# Rattus norvegicus Trinucleotide repeat-containing gene 18 protein (Tnrc18)

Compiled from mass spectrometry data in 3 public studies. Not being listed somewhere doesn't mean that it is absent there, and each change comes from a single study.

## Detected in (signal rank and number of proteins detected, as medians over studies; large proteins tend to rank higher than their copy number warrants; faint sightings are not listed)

neocortex	rank 1700 of 3300 (1 study)
hippocampus	rank 3200 of 5600 (2 studies, 1600 to 4800)
INS-1E cells	rank 5800 of 10000 (1 study)

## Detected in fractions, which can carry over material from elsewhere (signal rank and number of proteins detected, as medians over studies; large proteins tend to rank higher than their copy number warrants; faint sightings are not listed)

INS-1E cells, nucleus	rank 2300 of 9300 (1 study)

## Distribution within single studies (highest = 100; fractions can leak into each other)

fractions of INS-1E cells: nucleus 100, membranes 30, whole 18

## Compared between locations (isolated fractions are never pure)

nucleus vs total lysate, in Rattus norvegicus INS-1E cells: 5.3x higher (n=3)